Mus musculus Col5a3, Collagen type V alpha 3 chain

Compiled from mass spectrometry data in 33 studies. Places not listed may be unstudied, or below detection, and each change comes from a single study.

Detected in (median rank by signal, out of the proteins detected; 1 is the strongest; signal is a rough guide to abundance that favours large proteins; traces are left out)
* subcutaneous white adipose tissue; no. 140 of 6100 (1 study)
* gonadal adipose tissue; no. 540 of 6400 (1 study)
* forepaw; no. 310 of 1800 (1 study)
* gonadal white adipocytes; no. 760 of 7600 (1 study)
* adipose tissue; no. 800 of 6500 (1 study)
* tibialis anterior muscle; no. 510 of 2400 (2 studies, 470 to 540)
* back skin dermis; no. 680 of 1900 (1 study)
* muscle; no. 1100 of 3500 (1 study)
* skin; no. 1500 of 5400 (2 studies, 1400 to 1700)
* tendon; no. 1000 of 2300 (1 study)
* skeletal muscle; no. 1300 of 3600 (5 studies, 450 to 2000)
* ear dermis; no. 1000 of 2000 (1 study)
* right ventricle; no. 1700 of 4900 (1 study)
* gastrocnemius muscle; no. 1800 of 4700 (2 studies, 780 to 2800)
* soleus muscle; no. 2000 of 5100 (2 studies, 580 to 3300)
* heart; no. 2200 of 5400 (4 studies, 1700 to 4100)
* colon; no. 2400 of 6100 (2 studies, 580 to 4200)
* stomach; no. 2800 of 7700 (2 studies, 1500 to 4000)
* pancreas; no. 2800 of 7900 (1 study)
* large intestine; no. 2800 of 7300 (1 study)
* lung; no. 3900 of 8300 (2 studies, 3500 to 4200)
* heart left ventricle; no. 3200 of 5100 (1 study)
* intestine; no. 3900 of 7800 (2 studies, 2800 to 5000)
* spinal cord neural stem cells; no. 3300 of 5400 (1 study)
* brown adipose tissue; no. 3600 of 5300 (1 study)
* lung fibroblasts; no. 4700 of 7100 (1 study)

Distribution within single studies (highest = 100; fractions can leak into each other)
* subcutaneous white adipose tissue 100, skeletal muscle 33, gonadal adipose tissue 23, stomach 7, down to lung 3

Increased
* conditioned serum-free medium of differentiated C2C12 myotubes; insulin (10 nM, 6 h) vs untreated: 1.8-fold (n=5)
* quiescent primary lung fibroblasts from mice, grown to confluence in culture; 32 °C vs 37 °C, both in 350 mOsm/l medium: 1.8-fold (n=2)

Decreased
* mouse embryonic fibroblasts with wild-type eIF2α (S/S); 200 nM halofuginone (5 h) vs untreated, in eIF2α S/S cells: 1.7-fold (n=2)
* medium conditioned for 24 h by gonadal white adipose tissue adipocytes from high-fat-diet-fed mice; medium from Atg7 knockout adipocytes vs medium from wild type adipocytes, both on high-fat diet: 2.2-fold (n=4)
* quiescent primary lung fibroblasts from mice, grown to confluence in culture; 450 mOsm/l medium vs 350 mOsm/l control, both at 37 °C: 1.6-fold (n=2)
* cultured primary mouse mast cells; IgE and IL-4 vs untreated: 1.5-fold (n=4)
* cultured primary mouse mast cells; IL-4 and IL-33 vs untreated: quantified only in untreated (n=4)
* cultured primary mouse mast cells; IgE, IL-4 and IL-33 vs untreated: quantified only in untreated (n=4)